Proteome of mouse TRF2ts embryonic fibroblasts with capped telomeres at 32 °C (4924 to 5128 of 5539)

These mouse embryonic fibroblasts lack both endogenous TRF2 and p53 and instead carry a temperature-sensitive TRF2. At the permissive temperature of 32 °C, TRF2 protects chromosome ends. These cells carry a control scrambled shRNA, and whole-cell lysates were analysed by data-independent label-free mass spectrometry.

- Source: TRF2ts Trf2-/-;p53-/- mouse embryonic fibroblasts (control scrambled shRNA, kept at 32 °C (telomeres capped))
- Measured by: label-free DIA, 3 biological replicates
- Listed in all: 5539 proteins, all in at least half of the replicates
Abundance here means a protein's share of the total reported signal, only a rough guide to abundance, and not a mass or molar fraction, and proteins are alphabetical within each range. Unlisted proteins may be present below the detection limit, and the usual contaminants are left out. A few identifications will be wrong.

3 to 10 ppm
symbol	description
Abl1	Tyrosine-protein kinase ABL1
Adarb1	Double-stranded RNA-specific editase 1
Adipor1	Adiponectin receptor protein 1
Afap1	Actin filament-associated protein 1
Akap10	A-kinase anchor protein 10, mitochondrial
Akt1	RAC-alpha serine/threonine-protein kinase
Ankrd28	Serine/threonine-protein phosphatase 6 regulatory ankyrin repeat subunit A
Apbb1	Amyloid beta precursor protein binding family B member 1
Aptx	Aprataxin
Arhgap11a	Rho GTPase-activating protein 11A
Arhgap29	Rho GTPase-activating protein 29
Asf1a	Histone chaperone ASF1A
Atf6	Cyclic AMP-dependent transcription factor ATF-6 alpha
Atg16l1	Autophagy-related protein 16-1
Atg9a	Autophagy-related protein 9A
Atm	Serine-protein kinase ATM
Atxn3	Ataxin-3
Azi2	5-azacytidine-induced protein 2
B3galt6	Beta-1,3-galactosyltransferase 6
Bcor	BCL-6 corepressor
Bicra	BRD4-interacting chromatin-remodeling complex-associated protein
Bora	Protein aurora borealis
Borcs6	BLOC-1-related complex subunit 6
Brca2	Breast cancer type 2 susceptibility protein homolog
Brd1	Bromodomain-containing protein 1
Cars2	Probable cysteine--tRNA ligase, mitochondrial
Ccdc85c	Coiled-coil domain-containing protein 85C
Ccz1	Vacuolar fusion protein CCZ1 homolog
Cdt1	DNA replication factor Cdt1
Cep20	Centrosomal protein 20
Cfap410	Cilia- and flagella-associated protein 410
Cfap418	Cilia- and flagella-associated protein 418
Cgn	Cingulin
Cgref1	Cell growth regulator with EF hand domain protein 1
Clcc1	Chloride channel CLIC-like protein 1
Clcn5	H(+)/Cl(-) exchange transporter 5
Cntln	Centlein
Cog4	Conserved oligomeric Golgi complex subunit 4
Cog6	Conserved oligomeric Golgi complex subunit 6
Cr1l	Complement component receptor 1-like protein
Daam1	Disheveled-associated activator of morphogenesis 1
Dalrd3	DALR anticodon-binding domain-containing protein 3
Ddx11	ATP-dependent DNA helicase DDX11
Ddx55	ATP-dependent RNA helicase DDX55
Dis3l	DIS3-like exonuclease 1
Dmwd	Dystrophia myotonica WD repeat-containing protein
Dnm3	Dynamin-3
Dnmbp	Dynamin-binding protein
Dph7	Diphthine methyltransferase
Dtd2	D-aminoacyl-tRNA deacylase 2
Dus1l	tRNA-dihydrouridine(16/17) synthase [NAD(P)(+)]-like
Dyrk1a	Dual specificity tyrosine-phosphorylation-regulated kinase 1A
Elk3	ETS domain-containing protein Elk-3
Epb41l5	Band 4.1-like protein 5
Epc1	Enhancer of polycomb homolog 1
Ercc1	DNA excision repair protein ERCC-1
Fam210a	Protein FAM210A
Fbxo21	F-box only protein 21
Fbxo3	F-box only protein 3
Fhip1b	FHF complex subunit HOOK-interacting protein 1B
Frk	Tyrosine-protein kinase FRK
Fv1	Friend virus susceptibility protein 1
Gapdhs	Glyceraldehyde-3-phosphate dehydrogenase, testis-specific
Gfm2	Ribosome-releasing factor 2, mitochondrial
Gid8	Glucose-induced degradation protein 8 homolog
Gnao1	Guanine nucleotide-binding protein G(o) subunit alpha
Golm1	Golgi membrane protein 1
Golm2	Protein GOLM2
Gpatch1	G patch domain-containing protein 1
Hmg20b	SWI/SNF-related matrix-associated actin-dependent regulator of chromatin subfamily E member 1-related
Hps5	BLOC-2 complex member HPS5
Hrob	Homologous recombination OB-fold protein
Hsdl2	Hydroxysteroid dehydrogenase-like protein 2
Htr1b	5-hydroxytryptamine receptor 1B
Htra1	Serine protease HTRA1
Htt	Huntingtin
Ice2	Little elongation complex subunit 2
Inpp4a	Inositol polyphosphate-4-phosphatase type I A
Inpp5f	Phosphatidylinositide phosphatase SAC2
Ireb2	Iron-responsive element-binding protein 2
Kat2a	Histone acetyltransferase KAT2A
Kat6a	Histone acetyltransferase KAT6A
Kiaa1671	Uncharacterized protein KIAA1671
Kif13a	Kinesin-like protein KIF13A
Klf13	Krueppel-like factor 13
Klrg2	Killer cell lectin-like receptor subfamily G member 2
Lancl2	LanC-like protein 2
Laptm4a	Lysosomal-associated transmembrane protein 4A
Leng1	Leukocyte receptor cluster member 1 homolog
Lgals9	Galectin-9
Lonp2	Lon protease homolog 2, peroxisomal
Lpar1	Lysophosphatidic acid receptor 1
Lrba	Lipopolysaccharide-responsive and beige-like anchor protein
Lrp12	Low-density lipoprotein receptor-related protein 12
Lrrc42	Leucine-rich repeat-containing protein 42
Lsm11	U7 snRNA-associated Sm-like protein LSm11
Magi1	Membrane-associated guanylate kinase, WW and PDZ domain-containing protein 1
Magi3	Membrane-associated guanylate kinase, WW and PDZ domain-containing protein 3
Maob	Amine oxidase [flavin-containing] B
Map3k20	Mitogen-activated protein kinase kinase kinase 20
Map3k4	Mitogen-activated protein kinase kinase kinase 4
Map4k3	Mitogen-activated protein kinase kinase kinase kinase 3
Marchf7	E3 ubiquitin-protein ligase MARCHF7
Mcph1	Microcephalin
Midn	Midnolin
Mpdz	Multiple PDZ domain protein
Mrgbp	MRG/MORF4L-binding protein
Mtfr1l	Mitochondrial fission regulator 1-like
Myo9a	Unconventional myosin-IXa
Mysm1	Deubiquitinase MYSM1
Nab1	NGFI-A-binding protein 1
Nagpa	N-acetylglucosamine-1-phosphodiester alpha-N-acetylglucosaminidase
Nat9	Alpha/beta-tubulin-N-acetyltransferase 9
Ncoa2	Nuclear receptor coactivator 2
Ncoa7	Nuclear receptor coactivator 7
Neu1	Sialidase-1
Nf2	Merlin
Nherf2	Na(+)/H(+) exchange regulatory cofactor NHE-RF2
Nit1	Deaminated glutathione amidase
Nktr	NK-tumor recognition protein
Osbpl6	Oxysterol-binding protein-related protein 6
Parp2	Poly [ADP-ribose] polymerase 2
Parp3	Protein mono-ADP-ribosyltransferase PARP3
Parp4	Protein mono-ADP-ribosyltransferase PARP4
Patj	InaD-like protein
Pdcd7	Programmed cell death protein 7
Pdrg1	p53 and DNA damage-regulated protein 1
Phf2	Lysine-specific demethylase PHF2
Pias2	E3 SUMO-protein ligase PIAS2
Pip5k1c	Phosphatidylinositol 4-phosphate 5-kinase type-1 gamma
Pja2	E3 ubiquitin-protein ligase Praja-2
Plat	Tissue-type plasminogen activator
Psen1	Presenilin-1
Ptdss1	Phosphatidylserine synthase 1
Ptprf	Receptor-type tyrosine-protein phosphatase F
Pus10	tRNA pseudouridine synthase Pus10
Ralbp1	RalA-binding protein 1
Rangrf	Ran guanine nucleotide release factor
Rasa4	Ras GTPase-activating protein 4
Rchy1	RING finger and CHY zinc finger domain-containing protein 1
Rell1	RELT-like protein 1
Ripk2	Receptor-interacting serine/threonine-protein kinase 2
Rnf149	E3 ubiquitin-protein ligase RNF149
Rnf181	E3 ubiquitin-protein ligase RNF181
Rp2	Protein XRP2
rp9	Retinitis pigmentosa 9 protein homolog
Rps6kb2	Ribosomal protein S6 kinase beta-2
Sav1	Protein salvador homolog 1
Saysd1	SAYSvFN domain-containing protein 1
Sec14l1	SEC14-like protein 1
Selenos	Selenoprotein S
Siva1	Apoptosis regulatory protein Siva
Skil	Ski-like protein
Slc1a4	Neutral amino acid transporter A
Slc20a2	Sodium-dependent phosphate transporter 2
Slc23a2	Solute carrier family 23 member 2
Smarcal1	SWI/SNF-related matrix-associated actin-dependent regulator of chromatin subfamily A-like protein 1
Smurf2	E3 ubiquitin-protein ligase SMURF2
Snx8	Sorting nexin-8
Sorbs1	Sorbin and SH3 domain-containing protein 1
Spindoc	Spindlin interactor and repressor of chromatin-binding protein
Spryd7	SPRY domain-containing protein 7
Stambp	STAM-binding protein
Taok3	Serine/threonine-protein kinase TAO3
Tbc1d1	TBC1 domain family member 1
Tbc1d24	TBC1 domain family member 24
Tbc1d9b	TBC1 domain family member 9B
Tecpr1	Tectonin beta-propeller repeat-containing protein 1
Tex2	Testis-expressed protein 2
Tlk1	Serine/threonine-protein kinase tousled-like 1
Tmem165	Putative divalent cation/proton antiporter TMEM165
Top3a	DNA topoisomerase 3-alpha
Tp53bp2	Apoptosis-stimulating of p53 protein 2
Traip	E3 ubiquitin-protein ligase TRAIP
Trmu	Mitochondrial tRNA-specific 2-thiouridylase 1
Troap	Tastin
Tsc1	Hamartin
Tstd2	Thiosulfate sulfurtransferase/rhodanese-like domain-containing protein 2
Ttc3	E3 ubiquitin-protein ligase TTC3
Tubb3	Tubulin beta-3 chain
Tut4	Terminal uridylyltransferase 4
Twsg1	Twisted gastrulation protein homolog 1
Ubn2	Ubinuclein-2
Ubr3	E3 ubiquitin-protein ligase UBR3
Uimc1	BRCA1-A complex subunit RAP80
Ulk1	Serine/threonine-protein kinase ULK1
Usp33	Ubiquitin carboxyl-terminal hydrolase 33
Usp38	Ubiquitin carboxyl-terminal hydrolase 38
Usp42	Ubiquitin carboxyl-terminal hydrolase 42
Uvssa	UV-stimulated scaffold protein A
Uxs1	UDP-glucuronic acid decarboxylase 1
Vasn	Vasorin
Vps13a	Intermembrane lipid transfer protein VPS13A
Vps18	Vacuolar protein sorting-associated protein 18 homolog
Vps26c	Vacuolar protein sorting-associated protein 26C
Vps52	Vacuolar protein sorting-associated protein 52 homolog
Vwa8	von Willebrand factor A domain-containing protein 8
Wdr13	WD repeat-containing protein 13
Zbtb14	Zinc finger and BTB domain-containing protein 14
Zfp62	Zinc finger protein 62
Znf354c	Zinc finger protein 354C
Znf511	Zinc finger protein 511
Znf740	Zinc finger protein 740
Znf787	Zinc finger protein 787
Zrsr2	U2 small nuclear ribonucleoprotein auxiliary factor 35 kDa subunit-related protein 2